Homo sapiens SNX7, Sorting nexin-7

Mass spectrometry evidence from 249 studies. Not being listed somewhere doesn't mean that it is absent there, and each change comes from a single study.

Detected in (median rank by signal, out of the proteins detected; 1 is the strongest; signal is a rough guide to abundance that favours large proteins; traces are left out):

• SaOS-2 cells [#1100 of 5400 (2 studies, 960 to 1300)]
• SK-MEL-28 cells [#1700 of 11000 (1 study)]
• 1321N1 cells [#1800 of 11000 (1 study)]
• synovial membrane [#1900 of 7000 (1 study)]
• Hs 578T cells [#1800 of 5500 (1 study)]
• OVCAR-8 cells [#2400 of 6600 (1 study)]
• NB1 cells [#2900 of 8300 (2 studies)]
• mesenchymal stem cells [#2600 of 6900 (2 studies, 2200 to 3100)]
• liver spheroids [#2500 of 5900 (1 study)]
• GAMG cells [#2700 of 7000 (2 studies, 2300 to 3200)]
• nasal mucosa [#2100 of 4000 (1 study)]
• U251 cells [#2700 of 6600 (2 studies, 1900 to 3600)]
• renal proximal tubular epithelial cells [#2900 of 7500 (1 study)]
• GSC456 glioblastoma stem cells [#2800 of 7000 (1 study)]
• SUM159PT cells [#2800 of 6800 (2 studies, 2700 to 2900)]
• renal proximal tubular epithelial cells (Homo sapiens with BK polyomavirus) [#3000 of 7500 (1 study)]
• aortic smooth muscle cells [#2500 of 5300 (1 study)]
• mammary epithelial and breast cancer cell lines [#2400 of 4300 (1 study)]
• kidney [#2900 of 6400 (1 study)]
• placenta barrier model [#3100 of 7000 (1 study)]
• pancreas [#2900 of 6200 (1 study)]
• urothelial cells (Homo sapiens with BK polyomavirus) [#3200 of 7500 (1 study)]
• urothelial cells [#3200 of 7500 (1 study)]
• pheochromocytoma cells [#2200 of 3600 (1 study)]
• cervical squamous cell carcinoma cells [#3000 of 6300 (1 study)]
• A549 cells (Homo sapiens with Influenza A virus) [#3500 of 8800 (2 studies, 2200 to 4900)]
• foreskin fibroblasts [#3200 of 7200 (1 study)]
• 1BR3-hTERT cells [#3300 of 7400 (1 study)]
• A431 cells [#3400 of 7900 (1 study)]
• cortical organoids [#3000 of 6100 (1 study)]
• SH-SY5Y cells [#3500 of 8000 (10 studies, middle half 2900 to 4400)]
• luminal progenitor cells [#3000 of 5800 (1 study)]
• prefrontal cortex [#3700 of 8500 (1 study)]
• lung microvascular endothelial cells [#2700 of 4600 (1 study)]
• cardiac fibroblasts [#2500 of 3900 (1 study)]
• LPS141 cells [#3600 of 8200 (1 study)]
• HUVEC [#3700 of 8500 (3 studies, 3300 to 5100)]
• fibroblasts [#3500 of 7300 (3 studies, 3100 to 5200)]
• fibroblasts (Homo sapiens with Murine respirovirus) [#3500 of 7300 (1 study)]
• pancreatic tumor [#3700 of 8200 (2 studies, 3700 to 3800)]
• pancreatic duct-like organoids [#2600 of 3900 (1 study)]
• colorectal tumor [#4100 of 10000 (1 study)]
• kidney tubular epithelial cells [#4000 of 9200 (1 study)]
• jejunal enterocytes [#3300 of 6200 (1 study)]
• brain microvascular endothelial cells [#3400 of 6500 (2 studies, 3300 to 3500)]
• BT-549 cells [#3500 of 7000 (3 studies, 3000 to 3900)]
• GP2d cells [#3500 of 6700 (1 study)]
• breast tumor [#2700 of 4100 (1 study)]
• HT-29 cells [#4100 of 9100 (3 studies, 3600 to 4200)]
• PANC-1 cells [#4000 of 8500 (2 studies, 3700 to 4300)]
• Huh7 cells (Homo sapiens with MERS coronavirus) [#3600 of 6900 (1 study)]
• A-498 cells [#3700 of 7400 (1 study)]
• UM-UC-3 cells [#3100 of 5200 (1 study)]
• pancreatic cancer cells [#3600 of 7000 (2 studies, 2800 to 4500)]
• cancer-associated fibroblasts [#3600 of 6700 (2 studies, 3300 to 3800)]
• intestinal organoid monolayers (Homo sapiens with microbial community) [#3500 of 6300 (1 study)]
• H1299 cells [#3800 of 7500 (2 studies, 2600 to 4900)]
• MDA-MB-231 cells [#3600 of 6600 (11 studies, middle half 3000 to 4000)]
• induced hepatocytes [#3400 of 5900 (1 study)]
• perirhinal cortex [#3100 of 4900 (1 study)]
• Mast97 cells [#4200 of 8700 (1 study)]
• HCT116 cells [#4000 of 7800 (5 studies, 3600 to 5200)]
• pancreatic stellate cells [#2900 of 4200 (1 study)]
• midbrain organoids [#3600 of 6300 (1 study)]
• iPSC-derived cardioids [#3000 of 4600 (1 study)]
• K029A cells [#3600 of 6300 (1 study)]
• U2OS cells [#4100 of 8000 (5 studies, 3400 to 6000)]
• iPSC-derived cardiac cells [#3800 of 6800 (1 study)]
• bone marrow mesenchymal stromal cells [#3500 of 5800 (1 study)]
• SK-N-BE(2)-C cells [#3100 of 4700 (1 study)]
• CA1 region of hippocampus [#3400 of 5300 (1 study)]
• HFFF-TERT fibroblasts (Homo sapiens with Human betaherpesvirus 5) [#4100 of 7800 (1 study)]
• MCF10A cells [#4000 of 7400 (3 studies, 3900 to 5000)]
• pancreatic islets [#3900 of 6900 (1 study)]
• ARPE-19 cells [#4200 of 8300 (1 study)]
• Huh7 cells [#4400 of 9000 (4 studies, 3700 to 5100)]
• lung [#4600 of 9800 (2 studies, 4300 to 4900)]
• HAP1 cells [#4000 of 7200 (3 studies, 3800 to 5500)]
• hippocampus [#3400 of 5300 (1 study)]
• A549 cells [#4100 of 7500 (11 studies, middle half 3600 to 4300)]
• HFFF2 cells [#3800 of 6700 (1 study)]
• dermal microvascular endothelial cells [#3800 of 6500 (1 study)]
• endothelial colony forming cells [#4300 of 8300 (1 study)]
• MEL202 R625G-DEG cells [#4200 of 7900 (1 study)]
• NCI-H2030 cells [#4200 of 7900 (1 study)]
• dermal fibroblasts [#3600 of 5700 (4 studies, 2900 to 4700)]
• embryoid bodies [#4000 of 7200 (1 study)]
• HPNE cells [#3400 of 4900 (1 study)]
• colorectal adenoma [#3800 of 6300 (2 studies, 3300 to 4300)]
• Caco-2 cells [#3500 of 5200 (1 study)]
• differentiated neural progenitor cells [#3700 of 5900 (1 study)]
• MIA PaCa-2 cells [#4000 of 6800 (5 studies, 2700 to 5700)]
• lentoid bodies [#4500 of 8700 (1 study)]
• HEK293 cells [#4100 of 7200 (15 studies, middle half 3600 to 5000)]
• bladder cancer cell lines [#3400 of 4900 (1 study)]
• SW480 cells [#4000 of 6800 (2 studies, 3400 to 4600)]
• MDA-MB-468 cells [#5000 of 11000 (1 study)]
• PC-3 cells [#4100 of 7200 (4 studies, 2500 to 5400)]
• kidney tubulointerstitium [#4000 of 6800 (1 study)]
• ovarian clear cell carcinoma cells [#3800 of 6100 (1 study)]
• HEK293T cells [#4300 of 7700 (8 studies, middle half 3800 to 4700)]
• HFFF2 cells (Homo sapiens with Human betaherpesvirus 5) [#4000 of 6800 (1 study)]
• pancreatic stroma [#3600 of 5300 (1 study)]
• A549-ACE2 cells [#3800 of 6000 (2 studies)]
• intestinal epithelial cell monolayers [#3700 of 5500 (1 study)]
• cultured adipocytes [#3800 of 6000 (1 study)]
• A549-ACE2 cells (Homo sapiens with Severe acute respiratory syndrome coronavirus 2) [#3800 of 6000 (2 studies, 3800 to 3900)]
• U-87 MG cells [#4200 of 7400 (1 study)]
• skin [#3600 of 5400 (1 study)]
• liver sinusoidal endothelial cells [#4100 of 6800 (1 study)]
• jejunal mucosa [#4000 of 6400 (1 study)]
• A375 cells [#4500 of 8100 (3 studies, 3800 to 5300)]
• synovial fibroblasts [#3900 of 6000 (1 study)]
• cancer cell lines [#4100 of 6600 (1 study)]
• colon goblet cells [#4100 of 6800 (1 study)]
• valve interstitial cells [#4400 of 7600 (1 study)]
• LM2 cells [#4300 of 7400 (1 study)]
• fibroblasts (Homo sapiens with human cytomegalovirus) [#4100 of 6600 (1 study)]
• HaCaT cells [#4800 of 9000 (2 studies, 4100 to 5500)]
• SKOV3-IP1 cells [#4000 of 6300 (1 study)]
• DAOY cells [#4300 of 7000 (1 study)]
• skin fibroblasts [#4400 of 7300 (2 studies, 3000 to 5700)]
• enteroids [#4000 of 6300 (1 study)]
• exocrine pancreas [#4200 of 6700 (1 study)]
• DLD-1 cells [#4900 of 9300 (2 studies, 4700 to 5100)]
• temporal cortex [#3700 of 5300 (1 study)]
• iPSC-derived myoblasts [#3900 of 5700 (1 study)]
• MAST109 cells [#4800 of 8700 (1 study)]
• LS180 cells [#5400 of 11000 (1 study)]
• HepG2 cells [#4600 of 8000 (6 studies, 3100 to 5100)]
• exocrine pancreas parenchyma [#4000 of 5900 (1 study)]
• Ewing sarcoma xenograft tumors (Homo sapiens with Mus musculus) [#3900 of 5600 (1 study)]
• melanoma cells [#4500 of 7400 (1 study)]
• Huh7 cells (Homo sapiens with SARS coronavirus) [#4200 of 6500 (1 study)]
• iPSC-derived astrocytes (Homo sapiens with JC polyomavirus) [#4500 of 7600 (1 study)]
• lung endothelial cells [#4800 of 8500 (1 study)]
• iPSC-derived cardiomyocytes [#4200 of 6500 (3 studies, 4000 to 7100)]
• kidney cortex [#4100 of 6200 (1 study)]
• A549 cells (Homo sapiens with Simian adenovirus Y25 with Severe acute respiratory syndrome coronavirus 2) [#4200 of 6400 (1 study)]
• glioblastoma cells [#4900 of 8700 (2 studies, 3900 to 5900)]
• trophectoderm-like cells [#4900 of 8600 (1 study)]
• glioma stem cells [#4900 of 8500 (2 studies, 4800 to 4900)]
• iPSC-derived microglia [#4300 of 6700 (2 studies, 4200 to 4400)]
• Ishikawa cells [#4400 of 6800 (1 study)]
• Calu-3 cells (Homo sapiens with Severe acute respiratory syndrome coronavirus 2) [#4600 of 7500 (2 studies, 4400 to 4900)]
• A549-hACE2 cells [#4400 of 6700 (1 study)]
• LNCaP AI cells [#4400 of 6700 (1 study)]
• RKO cells [#4700 of 7400 (1 study)]
• 22Rv1 cells [#4600 of 7000 (2 studies, 4500 to 4600)]
• liver endothelial cells [#5000 of 8400 (1 study)]
• MCF7 cells [#4800 of 7900 (6 studies, 2300 to 5500)]
• SW1463 cells [#5100 of 8600 (1 study)]
• SK-N-BE(2) cells [#4700 of 7600 (1 study)]
• A549-hACE2 cells (Homo sapiens with Severe acute respiratory syndrome coronavirus 2) [#4500 of 6700 (1 study)]
• transplanted colon organoids [#4500 of 6700 (1 study)]
• HFFF-TERT fibroblasts (Homo sapiens with human cytomegalovirus) [#4700 of 7300 (1 study)]
• hippocampal graft (Homo sapiens with Mus musculus) [#4800 of 7600 (1 study)]
• induced pluripotent stem cells [#4900 of 7900 (3 studies, 4000 to 5400)]
• blood outgrowth endothelial cells [#5100 of 8300 (1 study)]
• kidney endothelial cells [#5100 of 8500 (1 study)]
• jejunal enteroids [#4600 of 6700 (1 study)]
• SW1990 cells [#4700 of 7000 (1 study)]
• H441 cells [#4900 of 7600 (1 study)]
• cardiac endothelial cells [#5100 of 8400 (1 study)]
• cultured breast cell line [#4700 of 6900 (1 study)]
• embryonic stem cells [#5400 of 9200 (2 studies, 4900 to 5900)]
• colon organoids [#4700 of 6800 (1 study)]
• metastatic pancreatic ductal adenocarcinoma tumor [#4800 of 7000 (1 study)]
• cholangiocytes [#4900 of 7500 (1 study)]
• aortic endothelial cells [#5300 of 8600 (1 study)]
• brain endothelial cells [#5300 of 8500 (1 study)]
• KYSE-270 cells [#5300 of 8300 (1 study)]
• HEK293 Flp-In cells [#5300 of 8400 (1 study)]
• HT-1080 cells [#5300 of 8200 (1 study)]
• articular chondrocytes [#5000 of 7200 (1 study)]
• Flp-In T-REx 293 cells [#5300 of 8300 (1 study)]
• NCI-H1568 cells [#5000 of 7200 (1 study)]
• SNU-C5 cells [#5300 of 8000 (1 study)]
• SNU-C5 cells (Homo sapiens with Escherichia coli) [#5700 of 9100 (1 study)]
• ovarian tumor [#5600 of 8900 (1 study)]
• BT-20 cells [#5400 of 8100 (1 study)]
• SU.86.86 cells [#5400 of 7900 (1 study)]
• iPSC-derived neural cells [#5500 of 8300 (1 study)]
• SK-MEL-2 cells [#5400 of 8000 (1 study)]
• TT cells [#5600 of 8100 (1 study)]
• prostate cancer cells [#6200 of 9600 (1 study)]
• KCNR cells [#5900 of 8700 (1 study)]
• D283 Med cells [#6600 of 9600 (1 study)]

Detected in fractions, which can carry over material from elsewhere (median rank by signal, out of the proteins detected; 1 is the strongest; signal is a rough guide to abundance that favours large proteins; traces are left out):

• Huh7 cells, cytoplasm [#1500 of 5700 (1 study)]

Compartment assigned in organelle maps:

• cytosol, including cytoskeleton (UniProt gives early endosome membrane) [HCC827 cells, U251 cells]
• cytosol (UniProt gives early endosome membrane) [NCI-H2009 cells, NCI-H727 cells]

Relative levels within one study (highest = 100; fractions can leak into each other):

• kidney cancer cell lines 100, central nervous system cancer cell lines 100, thyroid cancer cells 90, endometrium cancer cell lines 80, down to haematopoietic and lymphoid cancer cell lines 18
• MDA-MB-157 cells 100, HCC38 cells 82, CAL-51 cells 80, HCC1143 cells 60, down to T47D cells 24
• RPMI-7951 cells 100, SK-MEL-1 cells 60, SK-MEL-3 cells 57, A375 cells 56, down to G-361 cells 18
• SUP-B15 cells 100, TMD5 cells 37, LC4-1 cells 31, MHH-CALL-3 cells 20, down to MOLT-3 cells 4
• SNU-387 cells 100, SNU-182 cells 80, PLC/PRF/5 cells 79, Huh7 cells 76, down to HLF cells 19
• A431 cells 100, LPS141 cells 88, NCI-H2030 cells 61, MCF7 cells 44, down to SK-MEL-147 cells 16
• SNU-387 cells 100, SNU-182 cells 81, PLC/PRF/5 cells 80, Huh7 cells 78, down to HLF cells 20
• fractions of HEK293T cells: whole 100, microsomes 87, SEC61b-positive ER membrane vesicles 49

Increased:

• human Calu-3 cells | SARS-CoV-2 infection (24 h) vs mock | 1.4× (n=3)
• 10-week cortical organoids differentiated from human induced pluripotent stem cells vs human induced pluripotent stem cells (UCLiOO017-A-1 line) | cortical organoids (IDMA medium) vs undifferentiated iPSCs | 5.2× (n=3)
• 10-week cortical organoids differentiated from human induced pluripotent stem cells vs human induced pluripotent stem cells (UCLiOO017-A-1 line) | cortical organoids (BrainPhys medium) vs undifferentiated iPSCs | 3× (n=3)
• embryoid bodies differentiated from human HS980 embryonic stem cells vs human HS980 embryonic stem cells | embryoid body differentiation vs undifferentiated stem cells | 1.4× (n=3)
• microdissected parenchymal regions of pancreas from pancreatic ductal adenocarcinoma patients | neoplastic parenchyma vs histologically healthy acinar parenchyma | 2.2× (n=9)
• induced hepatocytes differentiated from human iPSCs in culture vs human induced pluripotent stem cells | induced hepatocytes vs iPSCs, both control | 2.5× (n=5)
• day-12 induced neurons derived from human H9 embryonic stem cells | ATG12 knockout vs wild type | 1.9× (n=3)
• human induced pluripotent stem cells differentiated into keratinocytes in culture | day 17 of differentiation vs day 0 | 1.7× (n=5)
• human Ff-I01 iPSCs differentiated into hepatocyte-like cells in 2D culture | day 11 of differentiation vs day 0 iPSCs | 1.5× (n=3)
• human Ff-I01 iPSCs differentiated into hepatocyte-like cells in 2D culture | day 13 of differentiation vs day 0 iPSCs | 2× (n=3)
• human Ff-I01 iPSCs differentiated into hepatocyte-like cells in 2D culture | day 17 of differentiation vs day 0 iPSCs | 1.9× (n=2)
• human Ff-I01 iPSCs differentiated into hepatocyte-like cells in 2D culture | day 21 of differentiation vs day 0 iPSCs | 1.8× (n=3)
• human K029A melanoma cells | chronic BRAF-inhibitor resistant vs parental, both DMSO-treated | 1.9× (n=3)
• liver tissue from patients with hepatocellular carcinoma | hepatocellular carcinoma tumor vs adjacent non-tumor tissue | 1.8× (n=124)
• human MDA-MB-231 breast cancer cells | palbociclib (7 days) vs DMSO, in serum-containing medium | 1.3× (n=2)
• human MDA-MB-231 breast cancer cells | palbociclib (7 days) vs DMSO, serum-free medium for the last 24 h | 1.3× (n=3)
• primary human myotubes differentiated in culture from skeletal muscle myoblasts in serum-free medium | IGF1 supplementation vs none, day 9 of differentiation | 1.6× (n=4)
• human PC3 prostate cancer cells vs human RWPE-1 benign prostate epithelial cells | PC3 prostate cancer cells vs benign RWPE-1 cells, both in MEM | 1.8× (n=3)
• human ReNcell neural stem cells differentiated into neurons | day 8 vs day 0 of neuronal induction, 2D culture | 1.5× (n=2)
• human ReNcell neural stem cells differentiated into neurons | day 18 vs day 0 of neuronal induction, 3D culture | 1.3× (n=2)
• human RPE1 cells arrested in G1 with palbociclib | palbociclib alone (enlarged) vs palbociclib plus Torin1 for 6 days | 1.4× (n=3)
• human SH-SY5Y neuroblastoma cells | FT671 vs DMSO, undifferentiated | 1.9× (n=3)
• human SH-SY5Y neuroblastoma cells | retinoic acid then retinoic acid plus TPA in 10% FBS for 6 days vs undifferentiated | 1.6× (n=3)
• human SH-SY5Y neuroblastoma cells | retinoic acid then retinoic acid plus TPA in 3% FBS for 6 days vs undifferentiated | 1.7× (n=3)
• intact dorsal forebrain-enriched telencephalic organoids grown from human H9 embryonic stem cells | day 90 vs day 60 | 1.5× (n=3)
• human naive pluripotent stem cells differentiated in 2D culture toward trophectoderm | 2% DMSO vs N2B27 medium without DMSO | 1.7×

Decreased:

• BRAF-inhibitor-resistant human A375R melanoma cells selected with PLX4032 vs human A375 melanoma cells | BRAF-inhibitor-resistant A375R vs parental A375, both DMSO-treated | 1.6× (n=4)
• human A549 lung adenocarcinoma cells pre-treated with interferon alpha | RTCB knockout vs non-targeting control, both pre-treated with interferon alpha | quantified only in NTC control (n=4)
• primary human brain astrocytes cultured from healthy cortical tissue | HIV-1 and SARS-CoV-2 co-infection vs mock | 1.3× (n=3)
• cultured human cells (FamC set) | Torin plus ATR inhibitor vs Torin alone | 1.4× (n=4)
• adipocytes differentiated in culture from stromal vascular fraction cells of human subcutaneous adipose tissue | rosiglitazone vs solvent control | quantified only in solvent (n=7)
• laser-microdissected epithelial cells from human fallopian tube lesions and high-grade serous carcinoma | STIL vs FOXJ1-negative epithelium | 1.8× (n=8)
• laser-microdissected epithelial cells from human fallopian tube lesions and high-grade serous carcinoma | invasive carcinoma vs FOXJ1-negative epithelium | 1.8× (n=6)
• human HMC3 microglial cells | Torin2 (24 h) vs DMSO | 1.6× (n=3)
• human HT-1080 fibrosarcoma cells | RSL3 vs vehicle (DMSO) | 1.5× (n=3)
• human induced pluripotent stem cells 201B7 vs human dermal fibroblasts HDF1388 in culture | iPSC 201B7 vs parental dermal fibroblasts | 2.8× (n=3)
• human KOLF2.1J iPSCs differentiated into neurons in culture | day 10 of neuronal differentiation vs undifferentiated iPSCs | 5.1× (n=5)
• human MCF7 breast cancer cells | tamoxifen-resistant (TAMR) vs parental, both serum-starved and unstimulated | 1.8× (n=3)
• in vitro differentiated human SGBS adipocytes | 10 µM TBBPS vs DMSO (8 days) | 1.6× (n=4)
• human SK-N-BE2 neuroblastoma cells | VZV infection (30 h) vs uninfected | 1.5× (n=4)

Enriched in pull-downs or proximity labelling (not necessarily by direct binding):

• anti-HA immunoprecipitates from human ARPE19 cells with doxycycline-inducible CLN3-HA | CLN3-HA pull-down in complete medium vs control pull-down | quantified only in CLN3 basal (n=3)
• anti-HA immunoprecipitates from human ARPE19 cells with doxycycline-inducible CLN3-HA | CLN3-HA pull-down under starvation vs control pull-down | quantified only in CLN3 starved (n=3)
• co-immunoprecipitates from transfected human cells | IL-23alpha co-IP vs empty vector, both UV-irradiated | 2.7× (n=3)
• streptavidin pull-downs of biotinylated proteins from human HEK293 DPP9 knockout Flp-In T-REx cells | HA-miniTurboID-DPP9 pull-down vs DPP9 knockout cells without bait | quantified only in mTB-DPP9 bait (n=3)
• streptavidin pull-downs of biotinylated proteins from human HEK293 DPP9 knockout Flp-In T-REx cells | HA-miniTurboID-DPP9 S730A pull-down vs cells without bait, both with thapsigargin | quantified only in mTB-DPP9 S730A bait (n=2)
• BioID streptavidin pull-downs from human HEK293T cells | TRMT112-BirA* pull-down vs eGFP-BirA* | quantified only in TRMT112 WT (n=5)

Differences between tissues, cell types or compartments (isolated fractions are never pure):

• Homo sapiens | fibroblasts vs iPSCs | 1.5× higher (n=3)
• Homo sapiens | foreskin fibroblasts vs HS980 embryonic stem cells | 1.5× higher (n=3)
• human HEK293T cells expressing cleavable epitope-tagged REEP5 | microsomes vs cell lysate | 1.3× lower (n=3)